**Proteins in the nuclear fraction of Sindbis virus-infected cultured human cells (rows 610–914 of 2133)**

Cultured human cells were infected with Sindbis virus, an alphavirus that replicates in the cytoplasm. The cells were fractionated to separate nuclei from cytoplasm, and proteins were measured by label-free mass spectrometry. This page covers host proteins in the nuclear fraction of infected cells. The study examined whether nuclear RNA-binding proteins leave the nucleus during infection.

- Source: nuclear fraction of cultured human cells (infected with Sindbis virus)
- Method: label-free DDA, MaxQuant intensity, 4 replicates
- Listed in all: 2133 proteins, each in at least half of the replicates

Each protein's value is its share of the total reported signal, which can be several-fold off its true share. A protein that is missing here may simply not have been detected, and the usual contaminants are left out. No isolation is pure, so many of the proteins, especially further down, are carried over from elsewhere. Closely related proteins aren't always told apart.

610. USP7 (Ubiquitin carboxyl-terminal hydrolase 7) | 140 ppm, usual location: nucleus and cytoplasm
611. AATF (Protein AATF) | 140 ppm, usual location: nucleus and nucleolus
612. NUP50 (Nuclear pore complex protein Nup50) | 140 ppm, usual location: nucleus and nuclear pore complex
613. NOC4L (Nucleolar complex protein 4 homolog) | 140 ppm, usual location: nucleus and nucleolus
614. ZMYM4 (Zinc finger MYM-type protein 4) | 140 ppm
615. DDX24 (ATP-dependent RNA helicase DDX24) | 140 ppm, usual location: cytoplasm and nucleus
616. SLTM (SAFB-like transcription modulator) | 140 ppm, usual location: nucleus
617. WDR46 (WD repeat-containing protein 46) | 140 ppm, usual location: nucleus and nucleolus
618. EIF4E (Eukaryotic translation initiation factor 4E) | 140 ppm, usual location: cytoplasm and p-body
619. CCAR2 (Cell cycle and apoptosis regulator protein 2) | 140 ppm, usual location: nucleus and cytoplasm
620. XPO1 (Exportin-1) | 140 ppm, usual location: cytoplasm and nucleus
621. EIF5B (Eukaryotic translation initiation factor 5B) | 140 ppm, usual location: cytoplasm
622. CPSF1 (Cleavage and polyadenylation specificity factor subunit 1) | 140 ppm, usual location: nucleus and nucleoplasm
623. MACF1 (Microtubule-actin cross-linking factor 1, isoforms 1/2/3/4/5) | 140 ppm, usual location: cytoplasm and cytoskeleton
624. GNB2 (Guanine nucleotide-binding protein G(I)/G(S)/G(T) subunit beta-2) | 140 ppm, usual location: cytoplasm and perinuclear region
625. ATP6V1A (V-type proton ATPase catalytic subunit A) | 140 ppm, usual location: cytoplasm and cytosol
626. PFN1 (Profilin-1) | 140 ppm, usual location: cytoplasm and cytoskeleton
627. HDAC1 (Histone deacetylase 1) | 140 ppm, usual location: nucleus
628. ZC3H18 (Zinc finger CCCH domain-containing protein 18) | 140 ppm, usual location: nucleus
629. RBM12B (RNA-binding protein 12B) | 130 ppm
630. USP9X (Ubiquitin carboxyl-terminal hydrolase 9X) | 130 ppm, usual location: cytoplasm and cytosol
631. FAU (Ubiquitin-like FUBI-ribosomal protein eS30 fusion protein) | 130 ppm, usual location: cytoplasm and nucleus
632. PHB1 (Prohibitin 1) | 130 ppm, usual location: mitochondrion and nucleus
633. CSNK2A1/CSNK2A3 (Casein kinase II subunit alpha) | 130 ppm, usual location: nucleus
634. GNAI3 (Guanine nucleotide-binding protein G(i) subunit alpha-3) | 130 ppm, usual location: cytoplasm and cell membrane
635. RBM34 (RNA-binding protein 34) | 130 ppm, usual location: nucleus and nucleolus
636. ACTN1 (Alpha-actinin-1) | 130 ppm, usual location: cytoplasm and cytoskeleton
637. PDS5A (Sister chromatid cohesion protein PDS5 homolog A) | 130 ppm, usual location: nucleus
638. HNRNPUL1 (Heterogeneous nuclear ribonucleoprotein U-like protein 1) | 130 ppm, usual location: nucleus
639. CIRBP (Cold-inducible RNA-binding protein) | 130 ppm, usual location: nucleus and nucleoplasm
640. CSE1L (Exportin-2) | 130 ppm, usual location: cytoplasm and nucleus
641. FKBP3 (Peptidyl-prolyl cis-trans isomerase FKBP3) | 130 ppm, usual location: nucleus
642. SUB1 (Activated RNA polymerase II transcriptional coactivator p15) | 130 ppm, usual location: nucleus
643. MECP2 (Methyl-CpG-binding protein 2) | 130 ppm, usual location: nucleus
644. COQ6 (Ubiquinone biosynthesis monooxygenase COQ6, mitochondrial) | 130 ppm, usual location: mitochondrion and Golgi
645. SF1 (Splicing factor 1) | 130 ppm, usual location: nucleus
646. USP10 (Ubiquitin carboxyl-terminal hydrolase 10) | 130 ppm, usual location: cytoplasm and nucleus
647. CHAF1A (Chromatin assembly factor 1 subunit A) | 130 ppm, usual location: nucleus
648. EIF3K (Eukaryotic translation initiation factor 3 subunit K) | 130 ppm, usual location: nucleus and cytoplasm
649. PPP2R1A (Serine/threonine-protein phosphatase 2A 65 kDa regulatory subunit A alpha isoform) | 130 ppm, usual location: cytoplasm and nucleus
650. RRP15 (RRP15-like protein) | 130 ppm
651. PRMT3 (Protein arginine N-methyltransferase 3) | 130 ppm, usual location: cytoplasm and cytosol
652. FXR1 (RNA-binding protein FXR1) | 130 ppm, usual location: cytoplasm and cytoplasmic ribonucleoprotein granule
653. ERLIN2 (Erlin-2) | 130 ppm, usual location: endoplasmic reticulum
654. WDR5 (WD repeat-containing protein 5) | 130 ppm, usual location: nucleus
655. EIF2AK2 (Interferon-induced, double-stranded RNA-activated protein kinase) | 130 ppm, usual location: cytoplasm and nucleus
656. EIF1AX/EIF1AY (Eukaryotic translation initiation factor 1A, X-chromosomal) | 130 ppm, usual location: cytoplasm
657. NGDN (Neuroguidin) | 130 ppm, usual location: nucleus and nucleolus
658. TIAL1 (Nucleolysin TIAR) | 120 ppm, usual location: nucleus and cytoplasm
659. TPX2 (Targeting protein for Xklp2) | 120 ppm, usual location: nucleus and cytoplasm
660. KDM1A (Lysine-specific histone demethylase 1A) | 120 ppm, usual location: nucleus and chromosome
661. RFC4 (Replication factor C subunit 4) | 120 ppm, usual location: nucleus
662. IARS1 (Isoleucine--tRNA ligase, cytoplasmic) | 120 ppm, usual location: cytoplasm and cytosol
663. ABCF2 (ATP-binding cassette sub-family F member 2) | 120 ppm
664. EEF1D (Elongation factor 1-delta) | 120 ppm, usual location: nucleus
665. GRWD1 (Glutamate-rich WD repeat-containing protein 1) | 120 ppm, usual location: nucleus and nucleolus
666. RCC2 (Protein RCC2) | 120 ppm, usual location: nucleus and nucleolus
667. BCCIP (BRCA2 and CDKN1A-interacting protein) | 120 ppm, usual location: nucleus and cytoplasm
668. ZNF207 (BUB3-interacting and GLEBS motif-containing protein ZNF207) | 120 ppm, usual location: nucleus and chromosome
669. RNF2 (E3 ubiquitin-protein ligase RING2) | 120 ppm, usual location: nucleus and cytoplasm
670. CUX1 (Homeobox protein cut-like 1) | 120 ppm, usual location: nucleus
671. PDAP1 (28 kDa heat- and acid-stable phosphoprotein) | 120 ppm
672. PRPF31 (U4/U6 small nuclear ribonucleoprotein Prp31) | 120 ppm, usual location: nucleus and cajal body
673. GTF3C1 (General transcription factor 3C polypeptide 1) | 120 ppm, usual location: nucleus
674. YES1 (Tyrosine-protein kinase Yes) | 120 ppm, usual location: cell membrane and cytoplasm
675. PKP2 (Plakophilin-2) | 120 ppm, usual location: nucleus and cell junction
676. SUGP2 (SURP and G-patch domain-containing protein 2) | 120 ppm, usual location: nucleus
677. IGF2BP2 (Insulin-like growth factor 2 mRNA-binding protein 2) | 120 ppm, usual location: nucleus and cytoplasm
678. NUP37 (Nucleoporin Nup37) | 120 ppm, usual location: chromosome and centromere
679. GATAD2A (Transcriptional repressor p66-alpha) | 120 ppm, usual location: nucleus and chromosome
680. GAR1 (H/ACA ribonucleoprotein complex subunit 1) | 120 ppm, usual location: nucleus and nucleolus
681. CDC42BPG (Serine/threonine-protein kinase MRCK gamma) | 120 ppm, usual location: cytoplasm
682. RPN1 (Dolichyl-diphosphooligosaccharide--protein glycosyltransferase subunit 1) | 120 ppm, usual location: endoplasmic reticulum and melanosome
683. PAK1IP1 (p21-activated protein kinase-interacting protein 1) | 120 ppm, usual location: nucleus and nucleolus
684. S100A10 (Protein S100-A10) | 120 ppm
685. WIZ (Protein Wiz) | 120 ppm, usual location: nucleus
686. VIRMA (Protein virilizer homolog) | 120 ppm, usual location: nucleus and nucleoplasm
687. CALD1 (Caldesmon) | 120 ppm, usual location: cytoplasm and cytoskeleton
688. BAZ2A (Bromodomain adjacent to zinc finger domain protein 2A) | 120 ppm, usual location: nucleus and nucleolus
689. EPB41L3 (Band 4.1-like protein 3) | 120 ppm, usual location: cytoplasm and cytoskeleton
690. MYL6 (Myosin light polypeptide 6) | 120 ppm
691. TMEM209 (Transmembrane protein 209) | 120 ppm, usual location: membrane and nucleus
692. MYO1B (Unconventional myosin-Ib) | 120 ppm
693. MARS1 (Methionine--tRNA ligase, cytoplasmic) | 120 ppm, usual location: cytoplasm and cytosol
694. BPTF (Nucleosome-remodeling factor subunit BPTF) | 120 ppm, usual location: cytoplasm and nucleus
695. UBAP2L (Ubiquitin-associated protein 2-like) | 120 ppm, usual location: nucleus and chromosome
696. SUZ12 (Polycomb protein SUZ12) | 120 ppm, usual location: nucleus
697. STOML2 (Stomatin-like protein 2, mitochondrial) | 120 ppm, usual location: cell membrane and mitochondrion
698. CTNNB1 (Catenin beta-1) | 110 ppm, usual location: cytoplasm and nucleus
699. NDC1 (Nucleoporin NDC1) | 110 ppm, usual location: nucleus and nuclear pore complex
700. UBE2I (SUMO-conjugating enzyme UBC9) | 110 ppm, usual location: nucleus and cytoplasm
701. RPF2 (Ribosome production factor 2 homolog) | 110 ppm, usual location: nucleus and nucleolus
702. CD2BP2 (CD2 antigen cytoplasmic tail-binding protein 2) | 110 ppm, usual location: cytoplasm and nucleus
703. RBBP6 (E3 ubiquitin-protein ligase RBBP6) | 110 ppm, usual location: nucleus and nucleolus
704. LAMTOR1 (Ragulator complex protein LAMTOR1) | 110 ppm, usual location: lysosome and late endosome membrane
705. UTP6 (U3 small nucleolar RNA-associated protein 6 homolog) | 110 ppm, usual location: nucleus and nucleolus
706. SRPK1 (SRSF protein kinase 1) | 110 ppm, usual location: cytoplasm and nucleus
707. FANCD2 (Fanconi anemia group D2 protein) | 110 ppm, usual location: nucleus
708. CUL4B (Cullin-4B) | 110 ppm, usual location: cytoplasm and nucleus
709. SMNDC1 (Survival of motor neuron-related-splicing factor 30) | 110 ppm, usual location: nucleus and cajal body
710. LARS1 (Leucine--tRNA ligase, cytoplasmic) | 110 ppm, usual location: cytoplasm
711. PRMT1 (Protein arginine N-methyltransferase 1) | 110 ppm, usual location: nucleus and nucleoplasm
712. PRPF38A (Pre-mRNA-splicing factor 38A) | 110 ppm, usual location: nucleus
713. PPAN (Suppressor of SWI4 1 homolog) | 110 ppm, usual location: nucleus and nucleolus
714. PPP1R12A (Protein phosphatase 1 regulatory subunit 12A) | 110 ppm, usual location: cytoplasm and cytoskeleton
715. CAPZB (F-actin-capping protein subunit beta) | 110 ppm, usual location: cytoplasm and cytoskeleton
716. CCDC124 (Coiled-coil domain-containing protein 124) | 110 ppm, usual location: cytoplasm and cytoskeleton
717. CDK1 (Cyclin-dependent kinase 1) | 110 ppm, usual location: nucleus and cytoplasm
718. DHX16 (Pre-mRNA-splicing factor ATP-dependent RNA helicase DHX16) | 110 ppm, usual location: nucleus and nucleoplasm
719. DDX41 (Probable ATP-dependent RNA helicase DDX41) | 110 ppm, usual location: nucleus and cytoplasm
720. RARS1 (Arginine--tRNA ligase, cytoplasmic) | 110 ppm, usual location: cytoplasm and cytosol
721. GTF3C4 (General transcription factor 3C polypeptide 4) | 100 ppm, usual location: nucleus
722. APEX1 (DNA repair nuclease/redox regulator APEX1) | 100 ppm, usual location: nucleus and nucleolus
723. PPP1R10 (Serine/threonine-protein phosphatase 1 regulatory subunit 10) | 100 ppm, usual location: nucleus and chromosome
724. TP53BP1 (TP53-binding protein 1) | 100 ppm, usual location: nucleus and chromosome
725. NUP43 (Nucleoporin Nup43) | 100 ppm, usual location: chromosome and centromere
726. MYL12A/MYL12B/MYL9 (Myosin regulatory light chain 12A) | 100 ppm
727. SYMPK (Symplekin) | 100 ppm, usual location: cytoplasm and cytoskeleton
728. SAP18 (Histone deacetylase complex subunit SAP18) | 100 ppm, usual location: nucleus and cytoplasm
729. CTTN (Src substrate cortactin) | 100 ppm, usual location: cytoplasm and cytoskeleton
730. SMC4 (Structural maintenance of chromosomes protein 4) | 100 ppm, usual location: nucleus and cytoplasm
731. CAD (Multifunctional protein CAD) | 100 ppm, usual location: cytoplasm and nucleus
732. NOP10 (H/ACA ribonucleoprotein complex subunit 3) | 100 ppm, usual location: nucleus and nucleolus
733. NBN (Nibrin) | 100 ppm, usual location: nucleus and chromosome
734. TFIP11 (Tuftelin-interacting protein 11) | 100 ppm, usual location: cytoplasm and nucleus
735. LUZP1 (Leucine zipper protein 1) | 100 ppm, usual location: cytoplasm and cytoskeleton
736. PHF6 (PHD finger protein 6) | 100 ppm, usual location: nucleus and nucleolus
737. RANBP1 (Ran-specific GTPase-activating protein) | 99 ppm
738. FAM98A (Protein FAM98A) | 98 ppm
739. CPSF3 (Cleavage and polyadenylation specificity factor subunit 3) | 98 ppm, usual location: nucleus
740. SREK1 (Splicing regulatory glutamine/lysine-rich protein 1) | 97 ppm, usual location: nucleus
741. CSNK2A2 (Casein kinase II subunit alpha') | 97 ppm, usual location: nucleus and cytoplasm
742. SMN1 (Survival motor neuron protein) | 97 ppm, usual location: nucleus and gem
743. ARPC4 (Actin-related protein 2/3 complex subunit 4) | 96 ppm, usual location: cytoplasm and cytoskeleton
744. ATP6V1B2 (V-type proton ATPase subunit B, brain isoform) | 96 ppm, usual location: apical cell membrane and melanosome
745. TAGLN2 (Transgelin-2) | 96 ppm
746. TOMM40 (Mitochondrial import receptor subunit TOM40 homolog) | 95 ppm, usual location: mitochondrion
747. PPIG (Peptidyl-prolyl cis-trans isomerase G) | 95 ppm, usual location: nucleus
748. CLTA (Clathrin light chain A) | 95 ppm, usual location: cytoplasmic vesicle membrane and membrane
749. CMAS (N-acylneuraminate cytidylyltransferase) | 95 ppm, usual location: nucleus
750. NUP188 (Nucleoporin NUP188) | 95 ppm, usual location: nucleus and nuclear pore complex
751. EEF1B2 (Elongation factor 1-beta) | 94 ppm
752. CENPH (Centromere protein H) | 94 ppm, usual location: nucleus and chromosome
753. GEMIN4 (Gem-associated protein 4) | 94 ppm, usual location: cytoplasm and nucleus
754. SMARCD2 (SWI/SNF-related matrix-associated actin-dependent regulator of chromatin subfamily D member 2) | 94 ppm, usual location: nucleus
755. CSNK2B (Casein kinase II subunit beta) | 94 ppm, usual location: nucleus
756. IPO4 (Importin-4) | 93 ppm, usual location: cytoplasm and nucleus
757. G3BP2 (Ras GTPase-activating protein-binding protein 2) | 93 ppm, usual location: cytoplasm and stress granule
758. SEC13 (Protein SEC13 homolog) | 93 ppm, usual location: cytoplasmic vesicle and copii-coated vesicle membrane
759. SF3B5 (Splicing factor 3B subunit 5) | 93 ppm, usual location: nucleus
760. MYEF2 (Myelin expression factor 2) | 93 ppm, usual location: nucleus
761. CDH2 (Cadherin-2) | 92 ppm, usual location: cell membrane and sarcolemma
762. RFC1 (Replication factor C subunit 1) | 92 ppm, usual location: nucleus
763. FEN1 (Flap endonuclease 1) | 91 ppm, usual location: nucleus and nucleolus
764. SMARCD1 (SWI/SNF-related matrix-associated actin-dependent regulator of chromatin subfamily D member 1) | 91 ppm, usual location: nucleus
765. SFSWAP (Splicing factor, suppressor of white-apricot homolog) | 91 ppm, usual location: nucleus
766. PPP1CB (Serine/threonine-protein phosphatase PP1-beta catalytic subunit) | 91 ppm, usual location: cytoplasm and nucleus
767. DDX51 (ATP-dependent RNA helicase DDX51) | 91 ppm, usual location: nucleus and nucleolus
768. BSG (Basigin) | 90 ppm, usual location: melanosome and cell membrane
769. NACA (Nascent polypeptide-associated complex subunit alpha) | 90 ppm, usual location: cytoplasm and nucleus
770. FMR1 (Fragile X messenger ribonucleoprotein 1) | 90 ppm, usual location: cytoplasm and cytoplasmic ribonucleoprotein granule
771. POLR1C (DNA-directed RNA polymerases I and III subunit RPAC1) | 90 ppm, usual location: nucleus and nucleolus
772. GPKOW (G-patch domain and KOW motifs-containing protein) | 90 ppm, usual location: nucleus
773. DDX10 (Probable ATP-dependent RNA helicase DDX10) | 89 ppm, usual location: cytoplasm and nucleus
774. ITPR3 (Inositol 1,4,5-trisphosphate-gated calcium channel ITPR3) | 89 ppm, usual location: endoplasmic reticulum and cytoplasmic vesicle
775. CDK11B (Cyclin-dependent kinase 11B) | 89 ppm, usual location: cytoplasm and nucleus
776. SCRIB (Protein scribble homolog) | 89 ppm, usual location: cell membrane and cell junction
777. HDGF (Hepatoma-derived growth factor) | 88 ppm, usual location: nucleus and cytoplasm
778. PPHLN1 (Periphilin-1) | 88 ppm, usual location: nucleus and cytoplasm
779. EPB41 (Protein 4.1) | 88 ppm, usual location: cytoplasm and cytoskeleton
780. RPN2 (Dolichyl-diphosphooligosaccharide--protein glycosyltransferase subunit 2) | 88 ppm, usual location: endoplasmic reticulum
781. THOC6 (THO complex subunit 6) | 88 ppm, usual location: nucleus
782. EDF1 (Endothelial differentiation-related factor 1) | 88 ppm, usual location: cytoplasm and nucleus
783. KIF2A (Kinesin-like protein KIF2A) | 87 ppm, usual location: cytoplasm and cytoskeleton
784. SMARCB1 (SWI/SNF-related matrix-associated actin-dependent regulator of chromatin subfamily B member 1) | 87 ppm, usual location: nucleus
785. IMP3 (U3 small nucleolar ribonucleoprotein protein IMP3) | 87 ppm, usual location: nucleus and nucleolus
786. MSI2 (RNA-binding protein Musashi homolog 2) | 87 ppm, usual location: cytoplasm
787. REXO4 (RNA exonuclease 4) | 87 ppm, usual location: nucleus and nucleolus
788. PQBP1 (Polyglutamine-binding protein 1) | 87 ppm, usual location: nucleus and cytoplasmic granule
789. RFC5 (Replication factor C subunit 5) | 86 ppm, usual location: nucleus
790. TRIM24 (Transcription intermediary factor 1-alpha) | 86 ppm, usual location: nucleus and cytoplasm
791. VAPA (Vesicle-associated membrane protein-associated protein A) | 86 ppm, usual location: endoplasmic reticulum and cell membrane
792. SCAF4 (SR-related and CTD-associated factor 4) | 85 ppm, usual location: nucleus
793. EMD (Emerin) | 85 ppm, usual location: nucleus
794. SF3B4 (Splicing factor 3B subunit 4) | 84 ppm, usual location: nucleus
795. PYCR2 (Pyrroline-5-carboxylate reductase 2) | 84 ppm, usual location: cytoplasm and mitochondrion
796. FUBP1 (Far upstream element-binding protein 1) | 84 ppm, usual location: nucleus
797. CKAP2 (Cytoskeleton-associated protein 2) | 84 ppm, usual location: cytoplasm and cytoskeleton
798. LARP7 (La-related protein 7) | 83 ppm, usual location: nucleus and nucleoplasm
799. TMEM201 (Transmembrane protein 201) | 83 ppm, usual location: nucleus and cytoplasm
800. LSM4 (U6 snRNA-associated Sm-like protein LSm4) | 82 ppm, usual location: nucleus
801. TRRAP (Transformation/transcription domain-associated protein) | 82 ppm, usual location: nucleus
802. AIFM1 (Apoptosis-inducing factor 1, mitochondrial) | 81 ppm, usual location: mitochondrion and cytoplasm
803. IPO5 (Importin-5) | 81 ppm, usual location: cytoplasm and nucleus
804. MAZ (Myc-associated zinc finger protein) | 81 ppm, usual location: nucleus
805. SUPT5H (Transcription elongation factor SPT5) | 81 ppm, usual location: nucleus
806. GPATCH4 (G patch domain-containing protein 4) | 81 ppm
807. RTRAF (RNA transcription, translation and transport factor protein) | 80 ppm, usual location: nucleus and cytoplasm
808. ACTR3 (Actin-related protein 3) | 80 ppm, usual location: cytoplasm and cytoskeleton
809. TMOD3 (Tropomodulin-3) | 80 ppm, usual location: cytoplasm and cytoskeleton
810. NOL7 (U3 small nucleolar RNA-associated protein NOL7) | 80 ppm, usual location: nucleus and nucleolus
811. ZC3HAV1 (Zinc finger CCCH-type antiviral protein 1) | 80 ppm, usual location: cytoplasm and nucleus
812. DNAJC8 (DnaJ homolog subfamily C member 8) | 80 ppm, usual location: nucleus
813. TXN (Thioredoxin) | 78 ppm, usual location: nucleus and cytoplasm
814. SSB (Lupus La protein) | 78 ppm, usual location: nucleus
815. WDR33 (pre-mRNA 3' end processing protein WDR33) | 78 ppm, usual location: nucleus
816. HTATSF1 (17S U2 SnRNP complex component HTATSF1) | 78 ppm, usual location: nucleus and chromosome
817. TCF20 (Transcription factor 20) | 78 ppm, usual location: nucleus
818. SCML2 (Sex comb on midleg-like protein 2) | 77 ppm, usual location: nucleus
819. PTMA (Prothymosin alpha) | 77 ppm, usual location: nucleus
820. KARS1 (Lysine--tRNA ligase) | 77 ppm, usual location: cytoplasm and cytosol
821. RBM6 (RNA-binding protein 6) | 77 ppm, usual location: nucleus
822. TMA16 (Translation machinery-associated protein 16) | 77 ppm, usual location: nucleus
823. DYNLL1 (Dynein light chain 1, cytoplasmic) | 76 ppm, usual location: cytoplasm and cytoskeleton
824. YTHDF2 (YTH domain-containing family protein 2) | 76 ppm, usual location: cytoplasm and cytosol
825. AP1B1 (AP-1 complex subunit beta-1) | 76 ppm, usual location: Golgi and cytoplasmic vesicle
826. SART3 (Spliceosome associated factor 3, U4/U6 recycling protein) | 76 ppm, usual location: nucleus and nucleoplasm
827. ATP6V0A1 (V-type proton ATPase 116 kDa subunit a 1) | 76 ppm, usual location: cytoplasmic vesicle and clathrin-coated vesicle membrane
828. CHLSN (Protein cholesin) | 76 ppm, usual location: secreted
829. RPL7L1 (Ribosomal protein uL30-like) | 76 ppm
830. AKAP8 (A-kinase anchor protein 8) | 75 ppm, usual location: nucleus and nucleolus
831. EXOSC2 (Exosome complex component RRP4) | 75 ppm, usual location: cytoplasm and nucleus
832. SVIL (Supervillin) | 75 ppm, usual location: cell membrane and cytoplasm
833. XAB2 (Pre-mRNA-splicing factor SYF1) | 75 ppm, usual location: nucleus
834. LSM3 (U6 snRNA-associated Sm-like protein LSm3) | 75 ppm, usual location: nucleus
835. ANXA11 (Annexin A11) | 75 ppm, usual location: cytoplasm and melanosome
836. PPIL4 (Peptidyl-prolyl cis-trans isomerase-like 4) | 75 ppm, usual location: nucleus
837. PHF3 (PHD finger protein 3) | 74 ppm
838. KDM2A (Lysine-specific demethylase 2A) | 74 ppm, usual location: nucleus and nucleoplasm
839. ATP1A1 (Sodium/potassium-transporting ATPase subunit alpha-1) | 74 ppm, usual location: cell membrane and basolateral cell membrane
840. POLR1B (DNA-directed RNA polymerase I subunit RPA2) | 74 ppm, usual location: nucleus and nucleolus
841. DNAJC7 (DnaJ homolog subfamily C member 7) | 74 ppm, usual location: cytoplasm and nucleus
842. THOC7 (THO complex subunit 7) | 74 ppm, usual location: cytoplasm and nucleus
843. PUM1 (Pumilio homolog 1) | 73 ppm, usual location: cytoplasm and p-body
844. EXOSC6 (Exosome complex component MTR3) | 73 ppm, usual location: cytoplasm and nucleus
845. GLO1 (Lactoylglutathione lyase) | 73 ppm
846. CORO1B (Coronin-1B) | 73 ppm, usual location: cytoplasm and cytoskeleton
847. CHD1 (Chromodomain-helicase-DNA-binding protein 1) | 73 ppm, usual location: nucleus and cytoplasm
848. GLE1 (mRNA export factor GLE1) | 72 ppm, usual location: nucleus and cytoplasm
849. RCL1 (RNA 3'-terminal phosphate cyclase-like protein) | 72 ppm, usual location: nucleus and nucleolus
850. TPP2 (Tripeptidyl-peptidase 2) | 72 ppm, usual location: cytoplasm and nucleus
851. DDOST (Dolichyl-diphosphooligosaccharide--protein glycosyltransferase 48 kDa subunit) | 72 ppm, usual location: endoplasmic reticulum
852. NUP58 (Nucleoporin p58/p45) | 71 ppm, usual location: nucleus and nuclear pore complex
853. CTNND1 (Catenin delta-1) | 71 ppm, usual location: cell junction and adherens junction
854. RFX1 (MHC class II regulatory factor RFX1) | 71 ppm, usual location: nucleus
855. EVPL (Envoplakin) | 71 ppm, usual location: cell junction and desmosome
856. PROCR (Endothelial protein C receptor) | 70 ppm, usual location: membrane
857. VCL (Vinculin) | 70 ppm, usual location: cell membrane and cell junction
858. ASH2L (Set1/Ash2 histone methyltransferase complex subunit ASH2) | 70 ppm, usual location: nucleus
859. ACTR2 (Actin-related protein 2) | 70 ppm, usual location: cytoplasm and cytoskeleton
860. RBM19 (Probable RNA-binding protein 19) | 70 ppm, usual location: nucleus and nucleolus
861. KTN1 (Kinectin) | 69 ppm, usual location: endoplasmic reticulum
862. DCAF13 (DDB1- and CUL4-associated factor 13) | 69 ppm, usual location: nucleus and nucleolus
863. PON2 (Serum paraoxonase/arylesterase 2) | 69 ppm, usual location: membrane
864. CSTF1 (Cleavage stimulation factor subunit 1) | 69 ppm, usual location: nucleus
865. MMTAG2 (Multiple myeloma tumor-associated protein 2) | 69 ppm
866. EIF2A (Eukaryotic translation initiation factor 2A) | 68 ppm
867. WDR6 (tRNA (34-2'-O)-methyltransferase regulator WDR6) | 68 ppm, usual location: cytoplasm
868. ABCD3 (ATP-binding cassette sub-family D member 3) | 68 ppm, usual location: peroxisome
869. YWHAQ (14-3-3 protein theta) | 67 ppm, usual location: cytoplasm
870. SP1 (Transcription factor Sp1) | 67 ppm, usual location: nucleus and cytoplasm
871. DHX33 (ATP-dependent RNA helicase DHX33) | 67 ppm, usual location: nucleus and nucleolus
872. POLR2H (DNA-directed RNA polymerases I, II, and III subunit RPABC3) | 67 ppm, usual location: nucleus and nucleolus
873. ETF1 (Eukaryotic peptide chain release factor subunit 1) | 67 ppm, usual location: cytoplasm
874. RAC1/RAC2 (Ras-related C3 botulinum toxin substrate 1) | 67 ppm, usual location: cell membrane and melanosome
875. SATB2 (DNA-binding protein SATB2) | 67 ppm, usual location: nucleus
876. MARCKSL1 (MARCKS-related protein) | 66 ppm, usual location: cytoplasm and cytoskeleton
877. EZR (Ezrin) | 66 ppm, usual location: apical cell membrane and cell projection
878. PCYT2 (Ethanolamine-phosphate cytidylyltransferase) | 66 ppm
879. USF2 (Upstream stimulatory factor 2) | 66 ppm, usual location: nucleus
880. EIF4H (Eukaryotic translation initiation factor 4H) | 66 ppm, usual location: cytoplasm and perinuclear region
881. ZMYND8 (MYND-type zinc finger-containing chromatin reader ZMYND8) | 65 ppm, usual location: nucleus and chromosome
882. MTPAP (Poly(A) RNA polymerase, mitochondrial) | 65 ppm, usual location: cytoplasm and mitochondrion
883. TRIP12 (E3 ubiquitin-protein ligase TRIP12) | 65 ppm, usual location: nucleus and nucleoplasm
884. CSTF3 (Cleavage stimulation factor subunit 3) | 65 ppm, usual location: nucleus
885. TOX4 (TOX high mobility group box family member 4) | 64 ppm, usual location: nucleus and chromosome
886. ST13/ST13P5/ST13P4 (Hsc70-interacting protein) | 64 ppm, usual location: cytoplasm
887. MYO18A (Unconventional myosin-XVIIIa) | 64 ppm, usual location: Golgi and cytoplasm
888. PAXBP1 (PAX3- and PAX7-binding protein 1) | 64 ppm, usual location: nucleus
889. TNPO1 (Transportin-1) | 64 ppm, usual location: cytoplasm and nucleus
890. PURA (Transcriptional activator protein Pur-alpha) | 64 ppm, usual location: nucleus
891. ELOA (Elongin-A) | 64 ppm, usual location: nucleus
892. CTBP2 (C-terminal-binding protein 2) | 64 ppm, usual location: nucleus and synapse
893. EXOSC4 (Exosome complex component RRP41) | 63 ppm, usual location: cytoplasm and nucleus
894. RAB1B/RAB1C (Ras-related protein Rab-1B) | 63 ppm, usual location: cytoplasm and membrane
895. LIN7C (Protein lin-7 homolog C) | 63 ppm, usual location: cell membrane and basolateral cell membrane
896. RTTN (Rotatin) | 63 ppm, usual location: cytoplasm and cytoskeleton
897. EXOSC3 (Exosome complex component RRP40) | 63 ppm, usual location: cytoplasm and nucleus
898. RFC3 (Replication factor C subunit 3) | 63 ppm, usual location: nucleus
899. TOE1 (Target of EGR1 protein 1) | 63 ppm, usual location: nucleus and nucleolus
900. CPSF2 (Cleavage and polyadenylation specificity factor subunit 2) | 63 ppm, usual location: nucleus
901. GRSF1 (G-rich sequence factor 1) | 63 ppm, usual location: mitochondrion and cytoplasm
902. GATAD2B (Transcriptional repressor p66-beta) | 62 ppm, usual location: nucleus and chromosome
903. MPHOSPH8 (M-phase phosphoprotein 8) | 62 ppm, usual location: nucleus and chromosome
904. PPIH (Peptidyl-prolyl cis-trans isomerase H) | 62 ppm, usual location: nucleus and cytoplasm
905. GK/GK3 (Glycerol kinase) | 61 ppm, usual location: mitochondrion and nucleus
906. PRDX3 (Thioredoxin-dependent peroxide reductase, mitochondrial) | 61 ppm, usual location: mitochondrion and cytoplasm
907. CCNK (Cyclin-K) | 61 ppm, usual location: nucleus
908. SIN3A (Paired amphipathic helix protein Sin3a) | 61 ppm, usual location: nucleus and nucleolus
909. EED (Polycomb protein EED) | 61 ppm, usual location: nucleus and chromosome
910. DMAP1 (DNA methyltransferase 1-associated protein 1) | 61 ppm, usual location: nucleus and cytoplasm
911. DPF2 (Zinc finger protein ubi-d4) | 61 ppm, usual location: nucleus and cytoplasm
912. H1-0 (Histone H1.0) | 61 ppm, usual location: nucleus and chromosome
913. PARN (Poly(A)-specific ribonuclease PARN) | 61 ppm, usual location: nucleus and cytoplasm
914. ZNF384 (Zinc finger protein 384) | 60 ppm, usual location: nucleus